## SIAE Sialic acid acetylesterase in Equus caballus

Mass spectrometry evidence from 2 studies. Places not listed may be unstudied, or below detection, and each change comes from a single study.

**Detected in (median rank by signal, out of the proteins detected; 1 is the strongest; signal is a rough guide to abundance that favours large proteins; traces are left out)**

- right atrium; no. 860 of 3000 (1 study)
- left atrium; no. 1000 of 3100 (1 study)
- left ventricle; no. 990 of 2700 (1 study)
- superficial digital flexor tendon; no. 2200 of 4600 (1 study)
- common digital extensor tendon; no. 2400 of 3800 (1 study)
- deep digital flexor tendon; no. 2600 of 3900 (1 study)